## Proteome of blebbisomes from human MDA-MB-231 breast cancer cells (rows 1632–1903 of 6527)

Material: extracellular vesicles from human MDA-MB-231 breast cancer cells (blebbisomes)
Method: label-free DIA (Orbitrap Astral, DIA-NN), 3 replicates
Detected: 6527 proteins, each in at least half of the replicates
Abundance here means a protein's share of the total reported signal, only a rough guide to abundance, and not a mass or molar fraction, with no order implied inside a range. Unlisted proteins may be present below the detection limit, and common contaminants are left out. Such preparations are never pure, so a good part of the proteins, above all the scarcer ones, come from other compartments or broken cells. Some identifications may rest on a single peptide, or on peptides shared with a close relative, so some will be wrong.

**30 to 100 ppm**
Symbol	Description	Known location
AARS2	Alanine--tRNA ligase, mitochondrial	mitochondrion
ABHD11	sn-1-specific diacylglycerol lipase ABHD11	mitochondrion
ABHD14B	Putative protein-lysine deacylase ABHD14B	cytoplasm and nucleus
ABHD17A	Alpha/beta hydrolase domain-containing protein 17A	cell membrane and endosome membrane
ABI1	Abl interactor 1	cytoplasm and nucleus
ABR	Active breakpoint cluster region-related protein	cell projection and dendritic spine
ACAD8	Isobutyryl-CoA dehydrogenase, mitochondrial	mitochondrion
ACADSB	Short/branched chain specific acyl-CoA dehydrogenase, mitochondrial	mitochondrion
ACP1	Low molecular weight phosphotyrosine protein phosphatase	cytoplasm
ADSL	Adenylosuccinate lyase	
AGAP3	Arf-GAP with GTPase, ANK repeat and PH domain-containing protein 3	cytoplasm
AIDA	Axin interactor, dorsalization-associated protein	
AIFM2	Ferroptosis suppressor protein 1	lipid droplet and cell membrane
AIMP1	Aminoacyl tRNA synthase complex-interacting multifunctional protein 1	nucleus and cytoplasm
ALDH3A2	Aldehyde dehydrogenase family 3 member A2	microsome membrane and endoplasmic reticulum
ALG3	Dol-P-Man:Man(5)GlcNAc(2)-PP-Dol alpha-1,3-mannosyltransferase	endoplasmic reticulum
ANXA4	Annexin A4	zymogen granule membrane
AP1B1	AP-1 complex subunit beta-1	Golgi and cytoplasmic vesicle
AP2A2	AP-2 complex subunit alpha-2	cell membrane and membrane
ARHGAP18	Rho GTPase-activating protein 18	cytoplasm
ARL2	ADP-ribosylation factor-like protein 2	mitochondrion and cytoplasm
ARL6IP1	ADP-ribosylation factor-like protein 6-interacting protein 1	endomembrane system and endoplasmic reticulum
ATP13A1	Endoplasmic reticulum transmembrane helix translocase	endoplasmic reticulum
ATP1A2	Sodium/potassium-transporting ATPase subunit alpha-2	membrane and cell membrane
ATP6V0A2	V-type proton ATPase 116 kDa subunit a 2	cell membrane and endosome membrane
ATP6V1B2	V-type proton ATPase subunit B, brain isoform	apical cell membrane and melanosome
ATP6V1E1	V-type proton ATPase subunit E 1	apical cell membrane and cytoplasmic vesicle
ATRAID	All-trans retinoic acid-induced differentiation factor	nucleus and cell membrane
BAG6	Large proline-rich protein BAG6	cytoplasm and cytosol
BAX	Apoptosis regulator BAX	mitochondrion and cytoplasm
BRI3BP	BRI3-binding protein	mitochondrion
BTN3A3	Butyrophilin subfamily 3 member A3	cell membrane
C11orf68	UPF0696 protein C11orf68	
CAB39	Calcium-binding protein 39	cytoplasm
CD276	CD276 antigen	membrane
CD2AP	CD2-associated protein	cytoplasm and cytoskeleton
CD74	HLA class II histocompatibility antigen gamma chain	cell membrane and endoplasmic reticulum
CEP55	Centrosomal protein of 55 kDa	cytoplasm and cytoskeleton
CHMP3	Charged multivesicular body protein 3	cytoplasm and cytosol
CHMP6	Charged multivesicular body protein 6	endomembrane system and endosome membrane
CLDND1	Claudin domain-containing protein 1	cell junction and tight junction
CLN6	Ceroid-lipofuscinosis neuronal protein 6	endoplasmic reticulum
CLTA	Clathrin light chain A	cytoplasmic vesicle membrane and membrane
CLTB	Clathrin light chain B	cytoplasmic vesicle membrane and membrane
CMPK1	UMP-CMP kinase	nucleus and cytoplasm
COA1	Cytochrome c oxidase assembly factor 1 homolog	mitochondrion
COPG2	Coatomer subunit gamma-2	cytoplasm and cytosol
COPS6	COP9 signalosome complex subunit 6	nucleus and cytoplasm
COQ8A	Atypical kinase COQ8A, mitochondrial	mitochondrion
CORO1B	Coronin-1B	cytoplasm and cytoskeleton
COX14	Cytochrome c oxidase assembly protein COX14	mitochondrion
CRIM1	Cysteine-rich motor neuron 1 protein	secreted and cell membrane
CTNNA1	Catenin alpha-1	cytoplasm and cytoskeleton
CUL4B	Cullin-4B	cytoplasm and nucleus
CYP27A1	Sterol 26-hydroxylase, mitochondrial	mitochondrion
DCBLD2	Discoidin, CUB and LCCL domain-containing protein 2	membrane
DCTN2	Dynactin subunit 2	cytoplasm and cytoskeleton
DCTN3	Dynactin subunit 3	cytoplasm and cytoskeleton
DDX5	Probable ATP-dependent RNA helicase DDX5	nucleus and nucleolus
DEGS1	Sphingolipid delta(4)-desaturase DES1	mitochondrion and endoplasmic reticulum
DHCR24	Delta(24)-sterol reductase	endoplasmic reticulum and Golgi
DHX35	Probable ATP-dependent RNA helicase DHX35	
DKK1	Dickkopf-related protein 1	secreted
DLG1	Disks large homolog 1	cell membrane and basolateral cell membrane
DNAJB1	DnaJ homolog subfamily B member 1	cytoplasm and nucleus
DNAJC10	DnaJ homolog subfamily C member 10	endoplasmic reticulum
DNAJC13	DnaJ homolog subfamily C member 13	early endosome and early endosome membrane
DNAJC9	DnaJ homolog subfamily C member 9	nucleus and cytoplasm
DNMBP	Dynamin-binding protein	cytoplasm and Golgi
DNPEP	Aspartyl aminopeptidase	cytoplasm
DOCK7	Dedicator of cytokinesis protein 7	cell projection and axon
DPY19L1	Protein C-mannosyl-transferase DPY19L1	endoplasmic reticulum
DRG2	Developmentally-regulated GTP-binding protein 2	nucleus and cytoplasm
DSP	Desmoplakin	cell junction and desmosome
DTD1	D-aminoacyl-tRNA deacylase 1	nucleus and cytoplasm
ECPAS	Proteasome adapter and scaffold protein ECM29	endoplasmic reticulum and endosome
EFL1	Elongation factor-like GTPase 1	
EFR3A	Protein EFR3 homolog A	cell membrane and cytoplasm
ELAVL1	ELAV-like protein 1	cytoplasm and nucleus
ELMO2	Engulfment and cell motility protein 2	cytoplasm and cytosol
ELP1	Elongator complex protein 1	cytoplasm and nucleus
ESAM	Endothelial cell-selective adhesion molecule	cell junction and adherens junction
FABP5	Fatty acid-binding protein 5	cytoplasm and nucleus
FAM120A	Constitutive coactivator of PPAR-gamma-like protein 1	cytoplasm and cell membrane
FAR1	Fatty acyl-CoA reductase 1	peroxisome
FAT1	Protocadherin Fat 1	cell membrane and nucleus
FDXR	NADPH:adrenodoxin oxidoreductase, mitochondrial	mitochondrion
FERMT2	Fermitin family homolog 2	cytoplasm and cell cortex
FITM2	Acyl-coenzyme A diphosphatase FITM2	endoplasmic reticulum
FLII	Protein flightless-1 homolog	nucleus and cytoplasm
FN1	Fibronectin	secreted and extracellular space
FSCN1	Fascin	cytoplasm and cytosol
FUT8	Alpha-(1,6)-fucosyltransferase	Golgi
GLB1	Beta-galactosidase	lysosome and cytoplasm
GOLGA7B	Golgin subfamily A member 7B	cell membrane and Golgi
GORASP2	Golgi reassembly-stacking protein 2	Golgi and endoplasmic reticulum
GOSR1	Golgi SNAP receptor complex member 1	Golgi
GPN3	GPN-loop GTPase 3	
GPR107	Protein GPR107	cell membrane and Golgi
GPS1	COP9 signalosome complex subunit 1	cytoplasm and nucleus
HACD2	Very-long-chain (3R)-3-hydroxyacyl-CoA dehydratase 2	endoplasmic reticulum
HARS2	Histidine--tRNA ligase, mitochondrial	mitochondrion
HDAC2	Histone deacetylase 2	nucleus and cytoplasm
HDHD5	Haloacid dehalogenase-like hydrolase domain-containing 5	
HFE	Hereditary hemochromatosis protein	cell membrane
HNRNPR	Heterogeneous nuclear ribonucleoprotein R	nucleus and microsome
HPRT1	Hypoxanthine-guanine phosphoribosyltransferase	cytoplasm
HRH1	Histamine H1 receptor	cell membrane
HSPBP1	Hsp70-binding protein 1	
IDH3B	Isocitrate dehydrogenase [NAD] subunit beta, mitochondrial	mitochondrion
ILF3	Interleukin enhancer-binding factor 3	nucleus and nucleolus
IST1	IST1 homolog	cytoplasmic vesicle and cytoplasm
JTB	Protein JTB	membrane and mitochondrion
KATNB1	Katanin p80 WD40 repeat-containing subunit B1	cytoplasm and cytoskeleton
KDSR	3-ketodihydrosphingosine reductase	endoplasmic reticulum
KEAP1	Kelch-like ECH-associated protein 1	cytoplasm and nucleus
KIF2A	Kinesin-like protein KIF2A	cytoplasm and cytoskeleton
KRT7	Keratin, type II cytoskeletal 7	cytoplasm
LAMTOR3	Ragulator complex protein LAMTOR3	late endosome membrane
LARP1	La-related protein 1	cytoplasm and cytoplasmic granule
LETMD1	LETM1 domain-containing protein 1	mitochondrion and nucleus
LHFPL6	LHFPL tetraspan subfamily member 6 protein	membrane
LIMS1	LIM and senescent cell antigen-like-containing domain protein 1	cell junction and focal adhesion
LMNB1	Lamin-B1	nucleus
LMNB2	Lamin-B2	nucleus
LPCAT2	Lysophosphatidylcholine acyltransferase 2	endoplasmic reticulum and Golgi
LTA4H	Leukotriene A-4 hydrolase	cytoplasm
MAGED2	Melanoma-associated antigen D2	
MAGOHB	Protein mago nashi homolog 2	nucleus
MAPK1	Mitogen-activated protein kinase 1	cytoplasm and cytoskeleton
MBLAC2	Acyl-coenzyme A thioesterase MBLAC2	endoplasmic reticulum and cell membrane
MESD	LRP chaperone MESD	endoplasmic reticulum
MFF	Mitochondrial fission factor	mitochondrion and peroxisome
MGAT1	Alpha-1,3-mannosyl-glycoprotein 2-beta-N-acetylglucosaminyltransferase	Golgi and cytoplasm
MGAT2	Alpha-1,6-mannosyl-glycoprotein 2-beta-N-acetylglucosaminyltransferase	Golgi
MICU1	Calcium uptake protein 1, mitochondrial	mitochondrion
MMUT	Methylmalonyl-CoA mutase, mitochondrial	mitochondrion and cytoplasm
MRPL48	Large ribosomal subunit protein mL48	mitochondrion
MRPS10	Small ribosomal subunit protein uS10m	mitochondrion
MRPS25	Small ribosomal subunit protein mS25	mitochondrion
MRPS26	Small ribosomal subunit protein mS26	mitochondrion
MRPS9	Small ribosomal subunit protein uS9m	mitochondrion
MT-CO1	Cytochrome c oxidase subunit 1	mitochondrion
MT-ND3	NADH-ubiquinone oxidoreductase chain 3	mitochondrion
MTHFD2	Bifunctional methylenetetrahydrofolate dehydrogenase/cyclohydrolase, mitochondrial	mitochondrion
MTIF2	Translation initiation factor IF-2, mitochondrial	mitochondrion
NADK2	NAD kinase 2, mitochondrial	mitochondrion
NAGK	N-acetyl-D-glucosamine kinase	
NAT14	Probable N-acetyltransferase 14	membrane
NDRG1	Protein NDRG1	cytoplasm and cytosol
NIBAN1	Protein Niban 1	cytoplasm and membrane
NIPSNAP3A	Protein NipSnap homolog 3A	cytoplasm and cytosol
NLN	Neurolysin, mitochondrial	mitochondrion and cytoplasm
NT5C2	Cytosolic purine 5'-nucleotidase	cytoplasm and cytosol
NUCB1	Nucleobindin-1	Golgi and cytoplasm
NUCB2	Nucleobindin-2	Golgi and membrane
NUDT19	Acyl-coenzyme A diphosphatase NUDT19	peroxisome
NUP155	Nuclear pore complex protein Nup155	nucleus and nuclear pore complex
NUP188	Nucleoporin NUP188	nucleus and nuclear pore complex
NUP205	Nuclear pore complex protein Nup205	nucleus and nuclear pore complex
OSTF1	Osteoclast-stimulating factor 1	cytoplasm
PACC1	Proton-activated chloride channel	cell membrane
PACSIN3	Protein kinase C and casein kinase substrate in neurons protein 3	cytoplasm and cell membrane
PAIP1	Polyadenylate-binding protein-interacting protein 1	cytoplasm
PARD6B	Partitioning defective 6 homolog beta	cytoplasm and cell membrane
PARL	Presenilin-associated rhomboid-like protein, mitochondrial	mitochondrion and nucleus
PBDC1	Protein PBDC1	
PCK2	Phosphoenolpyruvate carboxykinase [GTP], mitochondrial	mitochondrion
PDCD10	Programmed cell death protein 10	cytoplasm and Golgi
PKP2	Plakophilin-2	nucleus and cell junction
PLCB3	1-phosphatidylinositol 4,5-bisphosphate phosphodiesterase beta-3	cytoplasm and membrane
PLGRKT	Plasminogen receptor (KT)	cell membrane
PLSCR4	Phospholipid scramblase 4	cell membrane and nucleus
PNP	Purine nucleoside phosphorylase	cytoplasm
POGLUT3	Protein O-glucosyltransferase 3	endoplasmic reticulum
POLR1D	DNA-directed RNA polymerases I and III subunit RPAC2	nucleus and nucleolus
PRPF8	Pre-mRNA-processing-splicing factor 8	nucleus
PSEN1	Presenilin-1	endoplasmic reticulum and Golgi
PSMB9	Proteasome subunit beta type-9	cytoplasm and nucleus
PSME2	Proteasome activator complex subunit 2	
PSME4	Proteasome activator complex subunit 4	cytoplasm and cytosol
PTPN23	Tyrosine-protein phosphatase non-receptor type 23	nucleus and cytoplasm
PTPRG	Receptor-type tyrosine-protein phosphatase gamma	membrane
PXMP2	Peroxisomal membrane protein 2	peroxisome
QDPR	Dihydropteridine reductase	
RAB35	Ras-related protein Rab-35	cell membrane and membrane
RAB3GAP2	Rab3 GTPase-activating protein non-catalytic subunit	cytoplasm and endoplasmic reticulum
RAB5IF	GEL complex subunit OPTI	endoplasmic reticulum and mitochondrion
RAB8B	Ras-related protein Rab-8B	cell membrane and cytoplasmic vesicle
RABEP1	Rab GTPase-binding effector protein 1	cytoplasm and early endosome
RABIF	Guanine nucleotide exchange factor MSS4	
RAD23B	UV excision repair protein RAD23 homolog B	nucleus and cytoplasm
RANBP1	Ran-specific GTPase-activating protein	
RAP1B	Ras-related protein Rap-1b	cell membrane and cytoplasm
RDH13	Retinol dehydrogenase 13	mitochondrion
REEP3	Receptor expression-enhancing protein 3	endoplasmic reticulum
RFT1	Man(5)GlcNAc(2)-PP-dolichol translocation protein RFT1	endoplasmic reticulum
RHOG	Rho-related GTP-binding protein RhoG	cell membrane
RMND1	Required for meiotic nuclear division protein 1 homolog	mitochondrion
ROCK2	Rho-associated protein kinase 2	cytoplasm and cell membrane
ROR1	Inactive tyrosine-protein kinase transmembrane receptor ROR1	membrane and cell projection
RPL10	Large ribosomal subunit protein uL16	cytoplasm
RPL17	Large ribosomal subunit protein uL22	cytoplasm
RPL36	Large ribosomal subunit protein eL36	cytoplasm and cytosol
RPS15	Small ribosomal subunit protein uS19	cytoplasm
RRBP1	Ribosome-binding protein 1	endoplasmic reticulum
SCRN1	Secernin-1	cytoplasm
SELENOT	Thioredoxin reductase-like selenoprotein T	endoplasmic reticulum
SEPTIN9	Septin-9	cytoplasm and cytoskeleton
SERPINB9	Serpin B9	cytoplasm
SF3B3	Splicing factor 3B subunit 3	nucleus
SFPQ	Splicing factor, proline- and glutamine-rich	nucleus and cytoplasm
SFT2D2	Vesicle transport protein SFT2B	membrane
SGCE	Epsilon-sarcoglycan	cell membrane and sarcolemma
SGMS2	Phosphatidylcholine:ceramide cholinephosphotransferase 2	cell membrane and Golgi
SGPL1	Sphingosine-1-phosphate lyase 1	endoplasmic reticulum
SH3GL1	Endophilin-A2	cytoplasm and early endosome membrane
SLC1A4	Neutral amino acid transporter A	membrane and melanosome
SLC25A19	Mitochondrial thiamine pyrophosphate carrier	mitochondrion
SLC25A25	Mitochondrial adenyl nucleotide antiporter SLC25A25	mitochondrion
SLC25A44	Solute carrier family 25 member 44	mitochondrion
SLC30A7	Zinc transporter 7	Golgi and cytoplasmic vesicle
SLC37A2	Glucose-6-phosphate exchanger SLC37A2	endoplasmic reticulum
SLC7A2	Cationic amino acid transporter 2	cell membrane
SLK	STE20-like serine/threonine-protein kinase	cytoplasm
SMC2	Structural maintenance of chromosomes protein 2	nucleus and cytoplasm
SMIM15	Small integral membrane protein 15	membrane
SMS	Spermine synthase	
SNX2	Sorting nexin-2	early endosome membrane and cell projection
SOD1	Superoxide dismutase [Cu-Zn]	cytoplasm and nucleus
SPRY2	Protein sprouty homolog 2	cytoplasm and cytoskeleton
SPRYD7	SPRY domain-containing protein 7	
SPTLC2	Serine palmitoyltransferase 2	endoplasmic reticulum
SSR3	Translocon-associated protein subunit gamma	endoplasmic reticulum
STUB1	E3 ubiquitin-protein ligase CHIP	cytoplasm and nucleus
STX12	Syntaxin-12	endosome membrane and Golgi
STX6	Syntaxin-6	Golgi and recycling endosome membrane
SUMF2	Inactive C-alpha-formylglycine-generating enzyme 2	endoplasmic reticulum
SUN1	SUN domain-containing protein 1	nucleus
SUPT16H	FACT complex subunit SPT16	nucleus and chromosome
SUPV3L1	ATP-dependent RNA helicase SUPV3L1, mitochondrial	nucleus and mitochondrion
TAMM41	Phosphatidate cytidylyltransferase, mitochondrial	mitochondrion
TBCD	Tubulin-specific chaperone D	cell junction and tight junction
TMEM128	Transmembrane protein 128	membrane
TMEM177	Transmembrane protein 177	mitochondrion
TMEM205	Transmembrane protein 205	membrane
TMEM214	Transmembrane protein 214	endoplasmic reticulum
TMEM245	Transmembrane protein 245	membrane
TMEM38B	Trimeric intracellular cation channel type B	endoplasmic reticulum
TMTC3	Protein O-mannosyl-transferase TMTC3	membrane and endoplasmic reticulum
TNPO3	Transportin-3	nucleus and cytoplasm
TOR1AIP2	Torsin-1A-interacting protein 2	endoplasmic reticulum and nucleus
TOR1B	Torsin-1B	endoplasmic reticulum and nucleus
TPP2	Tripeptidyl-peptidase 2	cytoplasm and nucleus
TSC2	Tuberin	lysosome and cytoplasm
TSFM	Elongation factor Ts, mitochondrial	mitochondrion
TTC13	Tetratricopeptide repeat protein 13	
TTC19	Tetratricopeptide repeat protein 19, mitochondrial	mitochondrion
TTLL12	Tubulin--tyrosine ligase-like protein 12	cytoplasm and midbody
TXNDC9	Thioredoxin domain-containing protein 9	cytoplasm and nucleus
U2AF1	Splicing factor U2AF 35 kDa subunit	nucleus
UBR2	E3 ubiquitin-protein ligase UBR2	nucleus and chromosome
UNC13D	Protein unc-13 homolog D	cytoplasm and membrane
URM1	Ubiquitin-related modifier 1	cytoplasm
VBP1	Prefoldin subunit 3	cytoplasm and nucleus
VTA1	Vacuolar protein sorting-associated protein VTA1 homolog	cytoplasm and endosome membrane
WASHC4	WASH complex subunit 4	early endosome
XPO5	Exportin-5	nucleus and cytoplasm
XPOT	Exportin-T	nucleus and cytoplasm
YIPF4	Protein YIPF4	Golgi
YIPF5	Protein YIPF5	endoplasmic reticulum and Golgi
ZDHHC13	Palmitoyltransferase ZDHHC13	Golgi and cytoplasmic vesicle membrane